## Patched domain-containing protein 3 (Ptchd3), Mus musculus

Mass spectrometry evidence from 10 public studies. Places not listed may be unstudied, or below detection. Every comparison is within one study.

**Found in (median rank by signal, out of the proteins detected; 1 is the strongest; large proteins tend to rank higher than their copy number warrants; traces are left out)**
sperm	rank 510 of 4200 (3 studies, 450 to 860)
testis	rank 2000 of 5200 (3 studies, 780 to 3100)
round spermatids	rank 3700 of 7000 (1 study)

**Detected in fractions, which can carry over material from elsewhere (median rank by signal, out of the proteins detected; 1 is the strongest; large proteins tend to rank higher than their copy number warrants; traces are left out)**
testis, extracellular vesicles	rank 20 of 500 (1 study)

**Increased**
sorted male germ cells from mouse testis | early pachytene vs zygotene spermatocytes | quantified only in Early pachytene (n=3)
testes of adult mice | Mov10l1 conditional knockout vs littermate control | 1.7-fold (n=5)

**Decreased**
sperm from the cauda epididymis of 8-week-old male mice | Tmem232 knockout vs wild type | 3.3-fold (n=3)
testis of six-week-old male C57 mice | NHWD870 (4 mg/kg, 3 weeks) vs untreated | 1.5-fold (n=3)